## ydcI (Uncharacterized HTH-type transcriptional regulator YdcI) in Escherichia coli

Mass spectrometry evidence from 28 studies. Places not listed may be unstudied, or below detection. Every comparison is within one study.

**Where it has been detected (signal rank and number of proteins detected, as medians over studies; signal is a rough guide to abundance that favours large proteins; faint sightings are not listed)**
  cultured cells (Escherichia coli with Piromyces finnis); #760 of 1600 (1 study)
  cultured cells; #1100 of 2000 (20 studies, middle half 830 to 1400)
  biofilm; #1200 of 2100 (2 studies, 920 to 1500)
  cultured cells (Escherichia coli with Escherichia virus T7); #1700 of 2700 (1 study)

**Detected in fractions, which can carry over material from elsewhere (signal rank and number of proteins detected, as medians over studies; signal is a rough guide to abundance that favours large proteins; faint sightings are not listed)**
  cultured cells, protein aggregates; #370 of 2400 (1 study)

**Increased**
  TMN vs water control, in biofilms of Escherichia coli strain Ec775: 1.6x (n=4)
  ssrA deletion vs wild type, mid-log in LB, in Escherichia coli BW25113 cultures: 1.6x (n=3)
  ssrA deletion vs wild type, both with pMW118 vector, in Escherichia coli BW25113 cultures carrying the pMW118 vector: 2.3x (n=3)
  sdsR deletion vs wild type, in Escherichia coli K-12 MG1655 cells grown in Gutnick minimal medium and nitrogen-starved for 24 h: 1.4x (n=3)
  5x rnpA49 amplification vs rnpA49 parent, both at 40 C, in Escherichia coli K-12 MG1655 cultures: 1.6x (n=2)
  K4M* strain vs K4e parental strain, in engineered formatotrophic Escherichia coli K4 strains: 4.3x (n=3)
  evolved K4Me1 vs K4e parental strain, in engineered formatotrophic Escherichia coli K4 strains: 3.5x (n=3)
  evolved K4Me2 vs K4e parental strain, in engineered formatotrophic Escherichia coli K4 strains: 5.9x (n=3)

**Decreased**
  editing-deficient IleRS vs wild-type IleRS, both with clpB deletion and valine added, in Escherichia coli K-12 cells: 8.7x (n=4)
  editing-deficient IleRS vs wild-type IleRS, both with clpB deletion and norvaline added, in Escherichia coli K-12 cells: 4.3x (n=4)
  valine added vs no addition, editing-deficient IleRS with clpB deletion, in Escherichia coli K-12 cells: 7.8x (n=4)
  norvaline added vs no addition, editing-deficient IleRS with clpB deletion, in Escherichia coli K-12 cells: 6.4x (n=4); this study has 2 more such comparisons
  nitroxoline-resistant mutant M1 vs wild type, in Escherichia coli ATCC 25922 grown to early stationary phase in Mueller-Hinton broth: 3.4x (n=4)
  nitroxoline-resistant mutant M7 vs wild type, in Escherichia coli ATCC 25922 grown to early stationary phase in Mueller-Hinton broth: 1.6x (n=4)
  lon E240K suppressor vs rnpA49 parent, both at 30 C, in Escherichia coli K-12 MG1655 cultures: 1.6x (n=2)
  argR deletion vs wild type, both in glucose, in Escherichia coli BW25113 cells grown in M9 minimal medium: 1.7x (n=3)
  0.05 mM IPTG vs no IPTG, phaB plasmid, in engineered E. coli strain MX203 cultures: 4.8x (n=3)

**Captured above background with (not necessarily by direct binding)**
  phosphohistidine analog probe pull-down vs methyl control probe pull-down, in photoaffinity probe streptavidin pull-downs from Escherichia coli K-12 lysate: quantified only in pHis analog probe (n=3)